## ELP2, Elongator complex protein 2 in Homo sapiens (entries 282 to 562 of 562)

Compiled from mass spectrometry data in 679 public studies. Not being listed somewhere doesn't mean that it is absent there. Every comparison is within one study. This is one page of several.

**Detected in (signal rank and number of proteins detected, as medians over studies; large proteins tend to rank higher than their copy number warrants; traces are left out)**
• stem cell-derived cardiomyocyte aggregates  #2600 of 4000 (1 study)
• LP-1 cells  #3800 of 8100 (1 study)
• SKOV3-IP1 cells  #3300 of 6300 (1 study)
• metastatic pancreatic ductal adenocarcinoma tumor  #3500 of 7000 (1 study)
• HFFF-TERT fibroblasts  #3500 of 6900 (2 studies, 3300 to 3600)
• iPSC-derived cardiomyocytes  #3900 of 8800 (2 studies, 3500 to 4300)
• bronchial epithelial cells (Homo sapiens with Severe acute respiratory syndrome coronavirus 2)  #3100 of 5400 (1 study)
• LOUCY cells  #2500 of 3600 (1 study)
• HFFF-TERT fibroblasts (Homo sapiens with Vaccinia virus)  #3500 of 6900 (2 studies, 3300 to 3700)
• BE(2)-C cells  #3600 of 7400 (1 study)
• MEG-01 cells  #3600 of 7300 (2 studies, 2200 to 5000)
• pleura  #3200 of 5500 (1 study)
• iPSC-derived neural cells  #3900 of 8300 (1 study)
• NB1 cells  #3900 of 8300 (2 studies, 3800 to 4000)
• hepatocytes  #2900 of 4600 (2 studies, 2700 to 3000)
• cortical organoids  #3000 of 4800 (3 studies, 1700 to 3000)
• OCI-Ly1 cells  #3800 of 7900 (1 study)
• SaOS-2 cells  #3600 of 7000 (1 study)
• PANC-1 cells  #3600 of 7200 (4 studies, 2800 to 5400)
• SiHa cells (Homo sapiens with Human papillomavirus type 16)  #2700 of 3900 (1 study)
• articular chondrocytes  #3600 of 7200 (1 study)
• SKM-1 cells  #3300 of 6000 (1 study)
• Flp-In T-REx 293 cells  #3900 of 8300 (1 study)
• telencephalic organoids  #3300 of 5900 (1 study)
• HT-29 cells  #3700 of 7500 (5 studies, 2300 to 4600)
• NCI-H2030 cells  #3200 of 5600 (2 studies, 3200 to 3300)
• OE33 cells  #3200 of 5500 (1 study)
• HaCaT cells (Homo sapiens with Human alphaherpesvirus 1)  #3300 of 5800 (1 study)
• OECM-1 cells  #3500 of 6700 (1 study)
• OVCAR-8 cells  #3400 of 6300 (2 studies, 3400 to 3500)
• bronchial epithelial cells (Homo sapiens with Severe acute respiratory syndrome-related coronavirus)  #3200 of 5400 (1 study)
• ML-2 cells  #3300 of 5800 (1 study)
• ovarian tumor  #3700 of 7300 (3 studies, 3600 to 4300)
• iPSC-derived astrocytes  #3600 of 6900 (2 studies, 2700 to 4600)
• LS1034 cells  #3900 of 7900 (1 study)
• luminal progenitor cells  #3300 of 5800 (1 study)
• liver  #3100 of 5000 (10 studies, middle half 2800 to 3600)
• brain microvascular endothelial cells  #3100 of 4900 (3 studies, 2900 to 3100)
• MDA-MB-415 cells  #2800 of 4000 (1 study)
• ES-2 cells  #3100 of 4800 (1 study)
• kidney tubulointerstitium  #3600 of 6800 (1 study)
• OVCAR-3 cells  #4100 of 8700 (2 studies, 3100 to 5100)
• TIG-3 cells  #3600 of 6700 (1 study)
• coronary artery smooth muscle cells  #2800 of 4000 (1 study)
• hepatic stellate cells  #3500 of 6400 (1 study)
• choroid plexus organoids  #3500 of 6300 (1 study)
• Hs 578T cells  #3300 of 5600 (2 studies, 3200 to 3400)
• A375R cells  #3300 of 5600 (1 study)
• Huh7 xenograft tumor (Homo sapiens with Mus musculus)  #2900 of 4400 (1 study)
• prefrontal cortex  #4100 of 8500 (1 study)
• mammary epithelial and breast cancer cell lines  #2900 of 4300 (1 study)
• iPSC-derived astrocytes (Homo sapiens with JC polyomavirus)  #3900 of 7600 (1 study)
• fibroblasts (Homo sapiens with human cytomegalovirus)  #3600 of 6600 (1 study)
• pericytes (Homo sapiens with Human immunodeficiency virus 1 with Severe acute respiratory syndrome coronavirus 2)  #3600 of 6500 (1 study)
• Huh7 cells  #3800 of 7500 (8 studies, middle half 2900 to 4300)
• SK-N-BE(2) cells (Homo sapiens with Human alphaherpesvirus 3)  #3300 of 5600 (1 study)
• AMO-1 cells  #3200 of 5300 (1 study)
• brain endothelial cells  #4100 of 8500 (1 study)
• differentiated neural progenitor cells  #3400 of 5900 (1 study)
• HPAC cells  #3500 of 6100 (1 study)
• MOLT-4 cells  #3400 of 5600 (2 studies, 3200 to 3500)
• U-87 MG cells  #4000 of 7900 (2 studies, 2700 to 5300)
• A549-hACE2 cells (Homo sapiens with Severe acute respiratory syndrome coronavirus 2)  #3700 of 6700 (1 study)
• cholangiocytes  #3900 of 7500 (1 study)
• HMy2.C1R cells  #4000 of 7700 (1 study)
• SW1990 cells  #3800 of 7000 (1 study)
• SNU-387 cells  #3600 of 6300 (2 studies, 2900 to 4300)
• A549-hACE2 cells  #3700 of 6700 (1 study)
• HPAF-II cells  #3200 of 4900 (1 study)
• skin organoid epidermis  #3800 of 7100 (1 study)
• glioma stem cells  #4200 of 8500 (2 studies, 4100 to 4300)
• liver spheroids  #3500 of 5900 (1 study)
• iPSC-derived neurons  #3900 of 7500 (4 studies, 2800 to 4200)
• iPSC-derived midbrain dopaminergic neurons  #3800 of 6800 (2 studies, 3600 to 3900)
• A431 cells  #4100 of 8000 (2 studies)
• esophagus  #3600 of 6000 (1 study)
• microglia  #3900 of 7200 (1 study)
• peripheral blood mononuclear cells  #3600 of 5900 (3 studies, 3500 to 4000)
• A1847 cells  #3100 of 4400 (1 study)
• SK-MEL-28 cells  #4800 of 11000 (1 study)
• pericytes (Homo sapiens with Severe acute respiratory syndrome coronavirus 2)  #3700 of 6500 (1 study)
• IGROV1 cells  #3400 of 5200 (1 study)
• dermal fibroblasts  #4000 of 7500 (2 studies, 3800 to 4300)
• umbilical vein endothelial cells  #3600 of 5900 (3 studies, 3300 to 3700)
• TT cells  #4200 of 8100 (1 study)
• soleus muscle  #3600 of 5800 (1 study)
• MAST109 cells  #4400 of 8700 (1 study)
• Ewing sarcoma xenograft tumors (Homo sapiens with Mus musculus)  #3500 of 5600 (1 study)
• JHOC-5 cells  #3900 of 6900 (2 studies, 2900 to 4900)
• OVSAHO cells  #3300 of 5000 (1 study)
• aortic endothelial cells  #4400 of 8600 (1 study)
• KCNR cells  #4400 of 8700 (1 study)
• ERα-CALUX cells  #3300 of 4700 (1 study)
• dermal microvascular endothelial cells  #3900 of 6700 (2 studies, 3600 to 4200)
• Huh7 cells (Homo sapiens with MERS coronavirus)  #3900 of 6900 (1 study)
• colon organoids  #4100 of 7500 (1 study)
• SK-OV-3 cells  #3300 of 4900 (2 studies, 3300 to 3400)
• KBM-7 cells  #4100 of 7500 (1 study)
• lung adenocarcinoma cells  #4000 of 7100 (2 studies, 2800 to 5200)
• EBC-1 cells  #4000 of 7100 (1 study)
• Panc 10.05 cells  #3500 of 5500 (1 study)
• MD55A3 cells  #4200 of 7700 (1 study)
• right atrium  #3500 of 5300 (1 study)
• hESC-derived organoids  #4000 of 7200 (1 study)
• intestinal epithelial cell monolayers  #3500 of 5500 (1 study)
• peripheral blood leukemia cells  #3600 of 5700 (2 studies, 3300 to 3900)
• T-ALL cells  #4200 of 7500 (1 study)
• synovial membrane  #4000 of 7000 (1 study)
• H4 cells  #3500 of 5100 (1 study)
• gingival fibroblasts (Homo sapiens with Human alphaherpesvirus 1)  #3500 of 5200 (1 study)
• glioblastoma cells  #4200 of 7200 (3 studies, 3000 to 5800)
• SET-2 cells  #3800 of 5900 (1 study)
• iPSC-derived microglia  #4000 of 6700 (2 studies, 3800 to 4300)
• PNT1A cells  #3600 of 5300 (1 study)
• lung endothelial cells  #4600 of 8500 (1 study)
• left atrium  #3600 of 5300 (1 study)
• SK-N-BE(2) cells  #4000 of 6600 (2 studies, 3500 to 4600)
• RCC4 cells  #4000 of 6300 (1 study)
• kidney endothelial cells  #4600 of 8500 (1 study)
• transplanted colon organoids  #4100 of 6700 (1 study)
• 1BR3-hTERT cells  #4400 of 7400 (1 study)
• intestinal organoid monolayers (Homo sapiens with microbial community)  #4100 of 6300 (1 study)
• NCI-H292 cells  #3900 of 6000 (1 study)
• fibroblasts (Homo sapiens with Human betaherpesvirus 5)  #4200 of 6900 (1 study)
• leukemic stem/progenitor cells  #4500 of 7800 (1 study)
• VL-17A cells  #4000 of 6100 (1 study)
• Ishikawa cells  #4200 of 6800 (1 study)
• pelvis  #3800 of 5400 (1 study)
• exocrine pancreas  #4200 of 6700 (1 study)
• mobilized peripheral blood CD34+ cells  #4700 of 8300 (1 study)
• hippocampal graft (Homo sapiens with Mus musculus)  #4500 of 7600 (1 study)
• SW620 cells  #4300 of 6800 (3 studies, 1600 to 4300)
• THP-1 macrophages  #3900 of 5600 (1 study)
• KM12SM cells  #4300 of 6700 (1 study)
• proximal tubular epithelial cells  #4200 of 6400 (1 study)
• thoracic aorta  #4300 of 6800 (1 study)
• adrenal gland  #4400 of 6900 (2 studies, 4100 to 4600)
• germinal vesicle oocytes  #4100 of 6000 (1 study)
• induced hepatocytes  #4100 of 5900 (1 study)
• gastric cancer cell lines  #4600 of 7500 (1 study)
• colon goblet cells  #4400 of 6800 (1 study)
• Caco-2 cells (Homo sapiens with Severe acute respiratory syndrome coronavirus 2)  #4600 of 7400 (1 study)
• left ventricle  #4200 of 6200 (3 studies, 3300 to 4600)
• liver endothelial cells  #5000 of 8400 (1 study)
• KM12C cells  #4400 of 6800 (1 study)
• cardiac endothelial cells  #5000 of 8400 (1 study)
• H441 cells  #4800 of 7700 (2 studies, 4600 to 4900)
• KM12 cells  #4400 of 6700 (1 study)
• jejunal enteroids  #4500 of 6700 (1 study)
• GP2d cells  #4300 of 6200 (1 study)
• LNCaP AI cells  #4600 of 6700 (1 study)
• Calu-3 cells (Homo sapiens with Severe acute respiratory syndrome coronavirus 2)  #4800 of 7400 (3 studies, 3800 to 5100)
• cultured breast cell line  #4700 of 6900 (1 study)
• OV81.2 cells  #4800 of 7200 (1 study)
• blood outgrowth endothelial cells  #5200 of 8300 (1 study)
• liver metastasis  #4900 of 7000 (1 study)
• endothelial colony forming cells  #5400 of 8300 (1 study)
• BT-20 cells  #5500 of 8100 (1 study)
• iPSC-derived macrophages  #6200 of 9100 (1 study)

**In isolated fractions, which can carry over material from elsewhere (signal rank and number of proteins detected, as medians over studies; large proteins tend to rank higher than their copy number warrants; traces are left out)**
• fibroblasts, cytosol  #1000 of 6100 (1 study)
• fibroblasts, cytosol (Homo sapiens with Murine respirovirus)  #1100 of 5900 (1 study)
• Huh7 cells, cytoplasm  #1200 of 5700 (1 study)
• K562 cells, lysosomal insoluble fraction  #1100 of 3600 (1 study)
• IMR-90 cells, insoluble fraction  #1800 of 7300 (1 study)
• angular gyrus, sarkosyl-insoluble fraction  #2000 of 7500 (1 study)

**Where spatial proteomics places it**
• cytosol  U2OS cells, HEK293 cells, SGBS adipocytes, SGBS preadipocytes, A549 cells

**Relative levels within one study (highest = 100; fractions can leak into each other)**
• MCF7 cells 100, LCC2 cells 74, BT-549 cells 72, HCC1187 cells 63, down to HCC1937 cells 44
• liver sinusoidal endothelial cells 100, hepatocytes 66, hepatic stellate cells 63, Kupffer cells 12
• induced pluripotent stem cells 100, embryoid bodies 73, foreskin fibroblasts 58
• induced pluripotent stem cells 100, RKO cells 78, HT-29 cells 31
• HL-60 cells 100, U-937 cells 98, UT-7 cells 88, EOL-1 cells 87, down to SET-2 cells 32
• COR-L24 cells 100, KYSE-270 cells 65, TT cells 23, SU.86.86 cells 5
• HEK293T cells 100, SK-N-AS cells 91, Jurkat cells 84, CAL-33 cells 29
• HepG2 cells 100, HLF cells 97, Huh7 cells 89, HLE cells 81, down to SNU-182 cells 40
• MCF7 cells 100, BLM cells 68, K562 cells 52, SK-MEL-147 cells 47, down to A431 cells 31
• MIA PaCa-2 cells 100, PANC-1 cells 56, AsPC-1 cells 49, HPAC cells 36, down to Panc 10.05 cells 31
• K562 cells 100, Jurkat cells 67, RKO cells 51, HepG2 cells 46, down to LNCaP cells 15
• HepG2 cells 100, HLF cells 96, Huh7 cells 89, HLE cells 81, down to PH5CM-LTb1 cells 39
• fractions of neural stem cells: cytosol 100, whole 83, nucleus 36

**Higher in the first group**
• 22Rv1 prostate cancer cells vs benign RWPE-1 cells, both in MEM, in human 22Rv1 prostate cancer cells vs human RWPE-1 benign prostate epithelial cells: 2.7× (n=3)
• osteogenic induction for 14 days vs growth medium (day 0), mock control cells, in human ASC/TERT1 adipose-derived mesenchymal stem cells carrying an empty vector: 1.5× (n=3)
• 3D culture vs 2D culture, in human C3A hepatocellular carcinoma cells: 2.5× (n=3)
• BRG1 knockout after 8 months vs early time point, in human HCT116 colorectal cancer cells: 1.4× (n=2)
• MG132 vs DMSO in complete medium, in human HEK293T cells: 1.9× (n=4)
• MG132 vs DMSO in cysteine-free medium, in human HEK293T cells: 2.8× (n=4)
• LNCaP prostate cancer cells vs benign RWPE-1 cells, both in MEM, in human LNCaP prostate cancer cells vs human RWPE-1 benign prostate epithelial cells: 1.8× (n=3)
• co-culture with neural progenitor cells vs spheroids alone, in human MCF-7 breast cancer cells FACS-sorted from 3D spheroids: 2.2× (n=4)
• human plasma-like medium vs conventional DMEM, both in 2D culture, in human MCF-7 breast cancer cells: 1.7× (n=4)
• IGF1 supplementation vs none, day 3 of differentiation, in primary human myotubes differentiated in culture from skeletal muscle myoblasts in serum-free medium: 1.7× (n=4)
• PC3 prostate cancer cells vs benign RWPE-1 cells, both in MEM, in human PC3 prostate cancer cells vs human RWPE-1 benign prostate epithelial cells: 1.5× (n=3)
• rosiglitazone vs DMSO (8 days), in in vitro differentiated human SGBS adipocytes: 1.7× (n=3)
• 10 µM TCBPS vs DMSO (8 days), in in vitro differentiated human SGBS adipocytes: 1.6× (n=4)

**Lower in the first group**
• riboflavin-deficient vs 1 µM riboflavin medium, 96 h, in human A375 melanoma cells: 1.7× (n=5)
• riboflavin-deficient vs 1 µM riboflavin medium, 144 h, in human A375 melanoma cells: 2.4× (n=5)
• 24 h after induction vs uninduced, both DMSO vehicle, in chromatin fraction of human BLaER1 cells: 1.7× (n=3)
• day 25 vs day 0 of differentiation, in human cerebral organoids derived from stem cells: 1.3× (n=4)
• day 70 vs day 0 of differentiation, in human cerebral organoids derived from stem cells: 1.3× (n=4)
• day 120 vs day 0 of differentiation, in human cerebral organoids derived from stem cells: 1.4× (n=4)
• cortical organoids (IDMA medium) vs undifferentiated iPSCs, in 10-week cortical organoids differentiated from human induced pluripotent stem cells vs human induced pluripotent stem cells (UCLiOO017-A-1 line): 2.6× (n=3)
• cortical organoids (BrainPhys medium) vs undifferentiated iPSCs, in 10-week cortical organoids differentiated from human induced pluripotent stem cells vs human induced pluripotent stem cells (UCLiOO017-A-1 line): 3.5× (n=3)
• 17-AAG vs DMSO, in CHIP knockout cells, in human cultured cell line: 2× (n=3)
• STM METTL3 inhibitor vs DMSO, in cultured human cells: 1.3× (n=4)
• 60 days of differentiation vs undifferentiated stem cells, in human neocortex-derived neuroepithelial stem cell cultures: 1.7× (n=3)
• embryoid bodies vs iPSCs, in embryoid bodies differentiated from human hi12 iPSCs vs human hi12 induced pluripotent stem cells: 1.4× (n=3)
• embryoid body differentiation vs undifferentiated stem cells, in embryoid bodies differentiated from human HS980 embryonic stem cells vs human HS980 embryonic stem cells: 1.4× (n=3)
• HSV-1 infection 36 h vs 0 h, in human gingival fibroblasts cultured in vitro: 1.5× (n=3)
• HSV-1 infection 48 h vs 0 h, in human gingival fibroblasts cultured in vitro: 1.5× (n=3)
• chloroquine vs untreated, in human Hap1 cells: 1.4× (n=2)
• CB039 (24 h) vs DMSO, in human HCT-116 colon cancer cells: 1.6× (n=4)
• indisulam (24 h) vs DMSO, in human HCT116 cells: 2.4× (n=6)
• MRPS27 knockout vs wild type, in human HEK293 cells: 1.6× (n=4)
• MRPS31 knockout vs wild type, in human HEK293 cells: 1.9× (n=4)
• chronic heat stress 39 °C for 4 days vs 37 °C, wild type, in human HEK293T cells: 1.5× (n=3)
• chronic heat stress 39 °C for 4 days vs 37 °C, Hsp90α knockout, in human HEK293T cells: 1.6× (n=3)
• chronic heat stress 39 °C for 4 days vs 37 °C, Hsp90β knockout, in human HEK293T cells: 1.6× (n=3)
• cPDS vs untreated, in human HEK293T cells: 1.7× (n=5)
• day 11 vs day 7 of culture, in human hematopoietic stem cells cultured ex vivo: 2.4× (n=4)
• day 12 of HC3X differentiation vs day 0 undifferentiated, in human induced pluripotent stem cells undergoing hepatogenic differentiation: 1.8× (n=4)
• day 20 of HC3X differentiation vs day 0 undifferentiated, in human induced pluripotent stem cells undergoing hepatogenic differentiation: 2.1× (n=4)
• day 7 vs day 0 of differentiation, in human imBMEP-A immortalized bone marrow erythroid progenitor cells: 13× (n=8)
• Inflachromene (5 days) vs untreated, in proliferative early-passage human IMR90 lung fibroblasts: 2.2× (n=3)
• DMAG-17 (3 days) vs untreated, in proliferative early-passage human IMR90 lung fibroblasts: 1.9× (n=3)
• induced hepatocytes vs iPSCs, both control, in induced hepatocytes differentiated from human iPSCs in culture vs human induced pluripotent stem cells: 1.9× (n=5)
• Ngn2-induced neurons (18 days) vs hiPSCs, in human hiPSC-derived Ngn2-induced neurons vs human hiPSCs: 2.7× (n=2)
• day 2 vs day 0 of neuronal differentiation, in H9 human embryonic stem cells differentiating into induced neurons by NGN2 induction: 1.3× (n=2)
• day 10 vs day 0 of neuronal differentiation, in H9 human embryonic stem cells differentiating into induced neurons by NGN2 induction: 1.5× (n=2)
• day 12 vs day 0 of neuronal differentiation, in H9 human embryonic stem cells differentiating into induced neurons by NGN2 induction: 1.5× (n=2)
• 9 days of differentiation vs undifferentiated iPSCs, in human iPSC-derived NGN2-induced glial-free excitatory neurons (igNeurons) differentiated from iPSCs: 2.5× (n=3)
• day 40 neurons vs undifferentiated iPSCs, in human iPSC-derived NGN2-induced glial-free excitatory neurons (igNeurons) differentiated from iPSCs: 3.4× (n=3)
• day 7 of neuronal induction vs undifferentiated iPSCs, in human iPSC-derived cells carrying doxycycline-inducible NGN2, cultured feeder-free: 1.5× (n=3)
• day 14 of neuronal induction vs undifferentiated iPSCs, in human iPSC-derived cells carrying doxycycline-inducible NGN2, cultured feeder-free: 1.7× (n=3)
• pro-fibrotic conditions (no bFGF, higher seeding density) vs control (bFGF), in decellularized extracellular matrix deposited by iPSC-derived cardiac fibroblasts: 3× (n=3)
• iPSC-derived endothelial cells (day 21) vs undifferentiated iPSCs, in human iPSC-derived endothelial cells vs human induced pluripotent stem cells: 2.3× (n=3)
• day 17 of differentiation vs day 0, in human induced pluripotent stem cells differentiated into keratinocytes in culture: 2.2× (n=5)
• day 3 of neuronal differentiation vs undifferentiated iPSCs, in human KOLF2.1J iPSCs differentiated into neurons in culture: 1.6× (n=5)
• day 7 of neuronal differentiation vs undifferentiated iPSCs, in human KOLF2.1J iPSCs differentiated into neurons in culture: 4× (n=5)
• day 10 of neuronal differentiation vs undifferentiated iPSCs, in human KOLF2.1J iPSCs differentiated into neurons in culture: 5.2× (n=5)
• day 14 of neuronal differentiation vs undifferentiated iPSCs, in human KOLF2.1J iPSCs differentiated into neurons in culture: 5× (n=5); this study has 2 more such comparisons
• day 5 vs day 0 of doxycycline-induced NGN3 differentiation, in human NGN3-inducible iPSC-derived neurons (NGN3m line) differentiated in culture: 1.7× (n=3)
• day 5 vs day 3 of doxycycline-induced NGN3 differentiation, in human NGN3-inducible iPSC-derived neurons (NGN3m line) differentiated in culture: 1.6× (n=3)
• day 4 of differentiation vs day 0 iPSCs, in human Ff-I01 iPSCs differentiated into hepatocyte-like cells in 2D culture: 1.7× (n=2)
• day 7 of differentiation vs day 0 iPSCs, in human Ff-I01 iPSCs differentiated into hepatocyte-like cells in 2D culture: 2.9× (n=3)
• day 9 of differentiation vs day 0 iPSCs, in human Ff-I01 iPSCs differentiated into hepatocyte-like cells in 2D culture: 2.7× (n=3)
• day 11 of differentiation vs day 0 iPSCs, in human Ff-I01 iPSCs differentiated into hepatocyte-like cells in 2D culture: 2.8× (n=3); this study has 3 more such comparisons
• lymphocyte-rich hepatocellular carcinoma vs adjacent normal tissue, in formalin-fixed paraffin-embedded liver tissue from patients with hepatocellular carcinoma: 2.3× (n=13)
• day 15 of differentiation vs day 0, wild type, in human LUHMES cells differentiated towards neurons in culture: 1.5× (n=3)
• tamoxifen-resistant (TAMR) vs parental, both serum-starved and unstimulated, in human MCF7 breast cancer cells: 2× (n=3)
• TR-57 (150 nM, 48 h) vs DMSO vehicle, in human MDA-MB-231 triple-negative breast cancer cells: 2.7× (n=11)
• 5 uM brequinar (24 h) vs DMSO, in human PaTu-8902 pancreatic cancer cells: 1.4× (n=3)
• 500 nM brequinar (7 days) vs DMSO, in human PaTu-8902 pancreatic cancer cells: 1.7× (n=3)
• 5 uM brequinar (7 days) vs DMSO, in human PaTu-8902 pancreatic cancer cells: 1.9× (n=3)
• day 8 vs day 0 of neuronal induction, 2D culture, in human ReNcell neural stem cells differentiated into neurons: 1.5× (n=2)
• day 18 vs day 0 of neuronal induction, 2D culture, in human ReNcell neural stem cells differentiated into neurons: 1.6× (n=2)
• retinoic acid (7 days) vs vehicle, in human SH-SY5Y neuroblastoma cells: quantified only in vehicle 7 d (n=3)
• differentiated vs undifferentiated, wild type, in human SH-SY5Y neuroblastoma cells: 1.8× (n=3)
• FT671 vs DMSO, undifferentiated, in human SH-SY5Y neuroblastoma cells: 1.5× (n=3)
• retinoic acid in 10% FBS for 6 days vs undifferentiated, in human SH-SY5Y neuroblastoma cells: 1.8× (n=3)
• retinoic acid then retinoic acid plus TPA in 10% FBS for 6 days vs undifferentiated, in human SH-SY5Y neuroblastoma cells: 1.9× (n=3)
• retinoic acid in 3% FBS for 6 days vs undifferentiated, in human SH-SY5Y neuroblastoma cells: 1.5× (n=3)
• temozolomide for 6 days vs untreated, in human U251 glioblastoma cells under continuous temozolomide treatment: 1.8× (n=5)
• H2O2 (60 min) vs untreated, in chromatin fraction of human U2OS cells: 3.5× (n=4)
• laminar shear stress vs static, in human umbilical vein endothelial cells (HUVEC) cultured under flow or static conditions: 1.5× (n=4)

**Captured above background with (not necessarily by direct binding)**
• Halo-SAP25 del110-119 pull-down vs Halo alone, in Halo-tag affinity purifications from transiently transfected human 293T cells: quantified only in SAP25 del110-119 (n=3)
• wild-type TTP-APEX2 pull-down vs GFP-APEX2 control, in streptavidin pull-downs of APEX2-labelled proteins from doxycycline-induced human HEK293T cells expressing APEX2 fusion constructs: 2.4× (n=3)
• AKAP2 pull-down vs empty vector pull-down, in Strep-Tactin pull-downs from human HEK293T cells: quantified only in AKAP2 bait (n=3)
• TRIM24 pull-down vs IgG, in RIME pull-downs from human MCF-7 cells: quantified only in MCF-7 TRIM24 (n=4)
• anti-ZNF768 antibody pull-down vs anti-Pes1 control antibody pull-down, in anti-immunoprecipitates from human Raji cells: 33× (n=3)
• anti-ZNF768 antibody pull-down vs anti-Pes1 control antibody pull-down, in anti-immunoprecipitates from human U2OS cells: quantified only in U2OS ZNF768 IP (n=3)

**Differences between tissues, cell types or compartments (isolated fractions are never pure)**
• nucleus vs cytosol, resting cells, in Homo sapiens CD4+ T cells: 4.2× lower (n=3)
• membrane/organelle fraction vs cytosol, resting cells, in Homo sapiens CD4+ T cells: 3× lower (n=3)
• fibroblasts vs iPSCs, in Homo sapiens: 1.7× lower (n=3)
• foreskin fibroblasts vs H9 embryonic stem cells, in Homo sapiens: 1.5× lower (n=3)
• foreskin fibroblasts vs HS980 embryonic stem cells, in Homo sapiens: 1.6× lower (n=3)
• nuclear fraction vs cytoplasmic fraction, in Homo sapiens HEK293F cells: 2× lower (n=4)
• HepG2 cells vs PH5CH hepatocytes, in Homo sapiens: 2.1× higher (n=3)
• HLE cells vs PH5CH hepatocytes, in Homo sapiens: 1.7× higher (n=3)
• HT-29 cells vs iPSCs, in Homo sapiens: 3.2× lower (n=3)
• KURAMOCHI vs NIHOVCAR3 cells, in Homo sapiens: 2.4× lower (n=6)
• nucleus vs whole cell input, in human neural stem cells: 2.1× lower (n=4)
• nucleus vs cytosol, in human neural stem cells: 2.6× lower (n=4)
• islets vs exocrine tissue, non-pregnant, in Homo sapiens: 1.5× higher (n=6)